Metabolites annotated in tomato (Solanum lycopersicum) fruit locular tissue by positive-mode LC-MS/MS

Locular tissue is the gel-like material that fills the seed cavities of a tomato fruit. Here it was analysed by untargeted liquid chromatography–tandem mass spectrometry in positive ion mode. Fruit from endophyte-inoculated and uninoculated plants are combined, and metabolites were named by spectral library matching.

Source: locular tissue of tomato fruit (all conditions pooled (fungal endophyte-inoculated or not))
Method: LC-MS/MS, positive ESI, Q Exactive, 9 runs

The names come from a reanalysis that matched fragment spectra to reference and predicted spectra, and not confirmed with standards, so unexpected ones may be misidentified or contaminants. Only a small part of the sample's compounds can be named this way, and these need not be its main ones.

Feruloyltyramine: seen in 9 of 9 runs; Phosphocholine: seen in 9 of 9 runs; Asp-Phe: seen in 7 of 9 runs; Citric acid: seen in 7 of 9 runs; N-Feruloyl-3-methoxytyramine: seen in 7 of 9 runs; Pantothenic acid: seen in 7 of 9 runs; Spermidine: seen in 7 of 9 runs; AMP: seen in 6 of 9 runs.
Caffeoylputrescine: seen in 6 of 9 runs; gamma-Glutamylglutamic acid: seen in 6 of 9 runs; Guanine: seen in 6 of 9 runs; Jasmonic acid: seen in 6 of 9 runs; Sinapic acid: seen in 6 of 9 runs; Thr-Phe: seen in 6 of 9 runs; Val-Tyr: seen in 6 of 9 runs; Glutamine: seen in 5 of 9 runs.
N6-Succinyladenosine: seen in 5 of 9 runs; Uracil: seen in 5 of 9 runs; Feruloylputrescine: seen in 4 of 9 runs; Pro-Val: seen in 4 of 9 runs; Tetrahydroharman-3-carboxylic acid: seen in 4 of 9 runs; Trp-Gly: seen in 4 of 9 runs; Valylproline: seen in 4 of 9 runs; 5'-Deoxy-5'-(methylsulfinyl)adenosine: seen in 3 of 9 runs.
Histidine: seen in 3 of 9 runs; Methionine: seen in 3 of 9 runs; Phenylalanyl-tryptophan: seen in 3 of 9 runs; Trp-Phe: seen in 3 of 9 runs; Tryptophan: seen in 3 of 9 runs; 4-Guanidinobutanoic acid: seen in 2 of 9 runs; Citrulline: seen in 2 of 9 runs; Cysteinylglycine: seen in 2 of 9 runs.
Feruloylagmatine: seen in 2 of 9 runs; Nicotinamide: seen in 2 of 9 runs; Pyridoxine: seen in 2 of 9 runs; S-Adenosylmethionine: seen in 2 of 9 runs; Syringic acid: seen in 2 of 9 runs; Tyrosyl-proline: seen in 2 of 9 runs.

Many dipeptides were annotated, including Thr-Phe, Val-Tyr, Trp-Gly, Trp-Phe and phenylalanyl-tryptophan. Phenolamides and polyamines such as spermidine are also present, along with jasmonic acid and S-adenosylmethionine, the main methyl donor and a precursor of polyamines and ethylene.